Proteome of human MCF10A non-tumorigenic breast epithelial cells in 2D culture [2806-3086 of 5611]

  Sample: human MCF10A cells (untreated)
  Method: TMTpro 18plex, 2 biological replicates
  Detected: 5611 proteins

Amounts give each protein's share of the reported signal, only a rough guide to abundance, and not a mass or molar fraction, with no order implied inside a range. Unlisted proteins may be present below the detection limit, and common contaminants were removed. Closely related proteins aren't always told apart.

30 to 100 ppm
ABCB6 [Q9NP58]; ABLIM3 [O94929]; ACTL6A [O96019]; ADRM1 [Q16186]; AFAP1 [Q8N556]; AFTPH [Q6ULP2]; AHCYL1 [O43865]; AKR1C2 [P52895]; ANKMY2 [Q8IV38]; ANKRD2 [Q9GZV1]; AP1G2 [O75843]; AP4E1 [Q9UPM8]; APAF1 [O14727]; APBB2 [Q92870]; ARHGAP1 [Q07960]; ARHGAP12 [Q8IWW6]; ARHGEF16 [Q5VV41]; ARL5B [Q96KC2]; ARPIN [Q7Z6K5]; ASCC2 [Q9H1I8]; ASMTL [O95671]; ASPSCR1 [Q9BZE9]; ATG3 [Q9NT62]; ATP5ME [P56385]; AVEN [Q9NQS1]; AVL9 [Q8NBF6]; BBX [Q8WY36]; BCAM [P50895].
BICD2 [Q8TD16]; BOLA2 [Q9H3K6]; BRD1 [O95696]; BTF3L4 [Q96K17]; BUB3 [O43684]; C1orf122 [Q6ZSJ8]; CANT1 [Q8WVQ1]; CASP6 [P55212]; CCDC124 [Q96CT7]; CCDC137 [Q6PK04]; CCDC86 [Q9H6F5]; CD2BP2 [O95400]; CEP192 [Q8TEP8]; CHAF1B [Q13112]; CHCHD6 [Q9BRQ6]; CHMP2B [Q9UQN3]; CLINT1 [Q14677]; CMSS1 [Q9BQ75]; CNOT8 [Q9UFF9]; COX7A2 [P14406]; COX7A2L [O14548]; CPNE8 [Q86YQ8]; CTU2 [Q2VPK5]; DAPK3 [O43293]; DDB2 [Q92466]; DDX59 [Q5T1V6]; DENR [O43583]; DIABLO [Q9NR28].
DLGAP4 [Q9Y2H0]; DNAJA4 [Q8WW22]; DNAJC10 [Q8IXB1]; DNAJC15 [Q9Y5T4]; DNAJC9 [Q8WXX5]; DPYD [Q12882]; DUSP12 [Q9UNI6]; DUSP3 [P51452]; EGLN1 [Q9GZT9]; EHBP1L1 [Q8N3D4]; EIF3K [Q9UBQ5]; EIF4A2 [Q14240]; ELF1 [P32519]; ELP3 [Q9H9T3]; EML2 [O95834]; EPS8 [Q12929]; ERG28 [Q9UKR5]; ERLEC1 [Q96DZ1]; ETFDH [Q16134]; ETHE1 [O95571]; EXD2 [Q9NVH0]; EXOSC7 [Q15024]; EXOSC9 [Q06265]; FADD [Q13158]; FAR1 [Q8WVX9]; FIBP [O43427]; FKBP3 [Q00688]; FNTA [P49354].
FPGT [O14772]; GALNT3 [Q14435]; GAR1 [Q9NY12]; GBA1 [P04062]; GBP1 [P32455]; GCFC2 [P16383]; GET4 [Q7L5D6]; GIT1 [Q9Y2X7]; GLB1 [P16278]; GMFB [P60983]; GNB1L [Q9BYB4]; GNS [P15586]; GOLGA5 [Q8TBA6]; GORASP2 [Q9H8Y8]; GPATCH8 [Q9UKJ3]; GSK3B [P49841]; H2AX [P16104]; H3C1 [P68431]; HID1 [Q8IV36]; HPS6 [Q86YV9]; IBA57 [Q5T440]; IFIH1 [Q9BYX4]; ILKAP [Q9H0C8]; IRGQ [Q8WZA9]; JMY [Q8N9B5]; JPT1 [Q9UK76]; KHDRBS1 [Q07666]; KIAA1671 [Q9BY89].
KIF20B [Q96Q89]; KLHL22 [Q53GT1]; KPNA1 [P52294]; LAMA5 [O15230]; LAMP2 [P13473]; LCP1 [P13796]; LGALS8 [O00214]; LIMS1 [P48059]; LNPK [Q9C0E8]; LPCAT2 [Q7L5N7]; LPCAT4 [Q643R3]; LRRC1 [Q9BTT6]; LRRC8E [Q6NSJ5]; LTV1 [Q96GA3]; LYSMD2 [Q8IV50]; MAD2L1 [Q13257]; MAN2B1 [O00754]; MAPKAPK2 [P49137]; MARCKS [P29966]; MED14 [O60244]; MED16 [Q9Y2X0]; MED28 [Q9H204]; MICAL2 [O94851]; MIOS [Q9NXC5]; MIX23 [Q4VC31]; MKNK1 [Q9BUB5]; MOCOS [Q96EN8]; MORF4L1 [Q9UBU8].
MPDU1 [O75352]; MRPL24 [Q96A35]; MRPS18B [Q9Y676]; MRPS28 [Q9Y2Q9]; MTCH1 [Q9NZJ7]; MTM1 [Q13496]; MTX2 [O75431]; MYCBP [Q99417]; MYEF2 [Q9P2K5]; MYO5A [Q9Y4I1]; MYO5B [Q9ULV0]; MYO5C [Q9NQX4]; NACC1 [Q96RE7]; NCK1 [P16333]; NCOR1 [O75376]; NCOR2 [Q9Y618]; NDC80 [O14777]; NDUFA2 [O43678]; NDUFA6 [P56556]; NDUFAF2 [Q8N183]; NDUFB3 [O43676]; NELFB [Q8WX92]; NIPSNAP2 [O75323]; NLE1 [Q9NVX2]; NPC1 [O15118]; NPRL3 [Q12980]; NUBP1 [P53384]; NUBP2 [Q9Y5Y2].
NUDT1 [P36639]; NUP35 [Q8NFH5]; NUP85 [Q9BW27]; OCIAD1 [Q9NX40]; OCRL [Q01968]; OMA1 [Q96E52]; OSGEPL1 [Q9H4B0]; OTUD7B [Q6GQQ9]; PABPN1 [Q86U42]; PAF1 [Q8N7H5]; PCYT1A [P49585]; PDPR [Q8NCN5]; PHF14 [O94880]; PHLDA3 [Q9Y5J5]; PIGG [Q5H8A4]; PIN1 [Q13526]; PKN1 [Q16512]; PLCB4 [Q15147]; PLEKHA5 [Q9HAU0]; POLR1D [P0DPB5]; PPIL1 [Q9Y3C6]; PPP1CB [P62140]; PPP1R8 [Q12972]; PRKCI [P41743]; PRPF38A [Q8NAV1]; PRPSAP1 [Q14558]; PSMB7 [Q99436]; PTER [Q96BW5].
PTGR2 [Q8N8N7]; PTPN12 [Q05209]; PXDN [Q92626]; QSOX2 [Q6ZRP7]; RAB11FIP1 [Q6WKZ4]; RABL6 [Q3YEC7]; RAC2 [P15153]; RAD23A [P54725]; RANBP9 [Q96S59]; RAP2B [P61225]; RASA3 [Q14644]; RBBP6 [Q7Z6E9]; RBM42 [Q9BTD8]; RCC1L [Q96I51]; RELA [Q04206]; REPIN1 [Q9BWE0]; REXO4 [Q9GZR2]; RHOG [P84095]; RHPN2 [Q8IUC4]; RICTOR [Q6R327]; RINT1 [Q6NUQ1]; RMC1 [Q96DM3]; RMDN3 [Q96TC7]; RPS28 [P62857]; RPS6KA3 [P51812]; RSRC1 [Q96IZ7]; SCAF11 [Q99590]; SCRN1 [Q12765].
SDHC [Q99643]; SEC61B [P60468]; SEH1L [Q96EE3]; SEL1L [Q9UBV2]; SEPTIN11 [Q9NVA2]; SFSWAP [Q12872]; SLC27A4 [Q6P1M0]; SLC35A4 [L0R6Q1]; SLC35B2 [Q8TB61]; SMAP [O00193]; SMARCA2 [P51531]; SMARCA4 [P51532]; SMARCD1 [Q96GM5]; SMARCD2 [Q92925]; SMYD5 [Q6GMV2]; SNRNP40 [Q96DI7]; SNX12 [Q9UMY4]; SOS1 [Q07889]; SPATA20 [Q8TB22]; SPCS2 [Q15005]; STARD10 [Q9Y365]; STEEP1 [Q9H5V9]; SUGP1 [Q8IWZ8]; SURF6 [O75683]; TAPBP [O15533]; TEX264 [Q9Y6I9]; THAP12 [O43422]; THEM4 [Q5T1C6].
TLK1 [Q9UKI8]; TMED9 [Q9BVK6]; TMT1A [Q9H8H3]; TOM1L2 [Q6ZVM7]; TOP3B [O95985]; TPRG1L [Q5T0D9]; TRAPPC13 [A5PLN9]; TRAPPC3 [O43617]; TRMT11 [Q7Z4G4]; TTI2 [Q6NXR4]; TTPAL [Q9BTX7]; TUBG1 [P23258]; UEVLD [Q8IX04]; USP4 [Q13107]; VAPB [O95292]; VPS33A [Q96AX1]; VPS52 [Q8N1B4]; VPS8 [Q8N3P4]; WDR24 [Q96S15]; WDR41 [Q9HAD4]; WDR44 [Q5JSH3]; WDR55 [Q9H6Y2]; XRCC4 [Q13426]; YTHDF1 [Q9BYJ9]; ZC3H13 [Q5T200]; ZC3H7A [Q8IWR0]; ZNF207 [O43670]; ZNF280C [Q8ND82].
ZNF644 [Q9H582].